Title: Polar metabolites and acylcarnitines in remote left ventricular myocardium of humans with stable coronary artery disease

Transmural left ventricular biopsies were taken on the beating heart during coronary artery bypass surgery. They came from a region that showed no inducible ischemia on preoperative stress perfusion cardiac MRI and had normal contractility and no infarct scar. The tissue was clamp-frozen in liquid nitrogen within about a minute of removal. It was extracted in methanol, acetonitrile and water, and small polar molecules were measured by hydrophilic-interaction liquid chromatography with Orbitrap mass spectrometry.

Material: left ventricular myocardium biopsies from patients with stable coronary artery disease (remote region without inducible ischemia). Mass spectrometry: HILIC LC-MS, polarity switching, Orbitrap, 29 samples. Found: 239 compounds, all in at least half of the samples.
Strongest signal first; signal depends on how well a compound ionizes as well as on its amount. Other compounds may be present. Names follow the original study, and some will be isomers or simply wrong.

Creatine; Carnitine; CAR 2:0; Betaine; Glutamine; Glutamic acid; Taurine; Proline; Creatinine; FA 18:0; FA 16:0; Glycerophosphocholine; Phosphocholine; Arginine; Glutathione; Malic acid; Lactic acid; Valine; Histidine; CAR 3:0; myo-Inositol; CAR 4:0;OH; CAR 4:0; Adenosine; Aspartic acid; Pyroglutamic acid; Alanine; Leucine.
CAR 5:0;OH; Nicotinamide; CAR 4:0;DC or CAR 3:0;Me-DC; Phenylalanine; Dimethylarginine; Isoleucine; AMP; Uric acid; FA 18:1; NAD+; Threonine; Methionine; PC 16:0_16:0; Citric acid; Lysine; ADP; Glucose; CAR 3:0;DC; 2-Hydroxyglutaric acid; Succinic acid; Adenine; 2-Aminobutyric acid; CAR 5:0; FA 18:2; FA 20:4; Pantothenic acid; Glycerol phosphate; Tyrosine.
Glycerophosphoethanolamine; CAR 18:1; Hypoxanthine; Asparagine; Carnosine; Phosphocreatine; N6,N6,N6-Trimethyllysine; Citrulline; CAR 16:0; Ornithine; Aconitic acid; Tryptophan; Homoarginine; FA 14:0; Anserine; Carnitinamide; CAR 8:1;OH; N-Acetylserine; 5'-Methylthioadenosine; Fumaric acid; Inosine; ATP; CAR 6:0;OH; N-Acetylaspartic acid; Sedoheptulose; CAR 18:2; N-Acetylornithine; S-Adenosylmethionine.
FA 12:0; Uridine; CAR 6:0; CAR 18:0; CAR 16:1; CAR 14:1; FA 9:0; FA 8:0; Serine; Glutathione disulfide; CAR 14:0; Cyclic ADP-ribose; Glycerol; Dimethyllysine; Homovanillic acid; Phosphoethanolamine; FA 10:0; CAR 5:1; 2-Oxoglutaric acid; FA 16:1; Guanidoacetic acid; beta-Alanine; FA 22:6; FA 17:0; Glyceric acid; 2-Phosphoglyceric acid or 3-Phosphoglyceric acid; FA 15:0; CAR 8:0;OH.
N-Acetylarginine; CAR 12:0; Xanthine; N-Acetylasparagine; 2-Aminoadipic acid; N-Acetylglutamine; UDP-hexose; N-Acetyltaurine; Orotidine; CAR 5:0;DC or CAR 4:0;Me-DC; N-Acetylglutamic acid; CAR 18:1;OH; Ophthalmic acid; FA 20:0; Hippuric acid; FA 18:3; CAR 8:0; Cytidine; CAR 10:0; CAR 14:2; UDP-N-acetylglucosamine; CAR 16:2; CAR 16:0;OH; Methylhistidine; Hydroxyproline; Cys-Gly; Dihydroxyacetone phosphate; Malonic acid.
CAR 10:3; beta-Citrylglutamic acid; FA 22:5; Glycerophosphoinositol; Hypotaurine; FAD; Glucuronic acid; Cytosine; CAR 10:0;OH; CAR 12:1; CAR 16:1;OH; FA 20:3; Ketoleucine or Ketoisoleucine; Homocitrulline; CAR 14:0;OH; MG 14:0; S-Adenosylhomocysteine; CAR 14:1;OH; Glycine; CAR 12:0;OH; ADP-ribose; UMP; CAR 10:1; Kynurenine; FA 16:4; NADH; CAR 10:2; IMP.
CAR 18:2;OH; CDP-choline; Theobromine or Theophylline; Guanine; CAR 7:0; FA 14:1; CDP-ethanolamine; UDP; FA 13:0; Homocysteine; GMP; FA 22:4; FA 22:1; FA 20:5; Phosphoenolpyruvic acid; NADP+; Dihydrobiopterin; C-Glycosyltryptophan; Indoxyl sulfate; CAR 16:2;OH; CAR 18:0;OH; Uracil 5-carboxylic acid; Orotic acid; FA 20:1; Guanosine; N-Acetylaspartylglutamic acid; FA 20:2; cAMP.
CAR 10:1;OH; Retinol; Guanidinosuccinic acid; CMP-N-acetylneuraminic acid; Acetyl-CoA; Glucosamine 6-phosphate; Indole-3-lactic acid; FA 19:0; DOPA; ADP-hexose; gamma-Glutamylcysteine; Phosphoserine; FA 16:2; CMP; N-Acetylhexosamine phosphate; FA 22:0; MG 18:1; CAR 7:0;OH; Cysteic acid; GDP; Dihydroorotic acid; 5-Hydroxyindoleacetic acid; Retinoic acid; Argininosuccinic acid; UTP; GDP-hexose; CDP; Cyclic CMP.
Dimethyluric acid; Sedoheptulose 7-phosphate; FA 16:3; UDP-glucuronic acid; Saccharopine; S-Succinylglutathione; Indole-3-acetic acid; NADPH; S-(2-Succinyl)cysteine; N-Carbamoylaspartic acid; Biotin; Indole; Succinyladenosine; Adenylosuccinic acid; Cystathionine.

Creatine, free carnitine and acetylcarnitine lead the list, which fits heart muscle's reliance on the creatine kinase shuttle and on fatty acid oxidation; taurine, glutamine and many short-chain acylcarnitines are also prominent. Phosphocreatine and ATP rank well below creatine, AMP and ADP, which may partly reflect high-energy phosphate breakdown in the seconds between biopsy and freezing. Signal intensities depend on how well each compound ionizes, so ranks compare poorly across chemically different metabolites.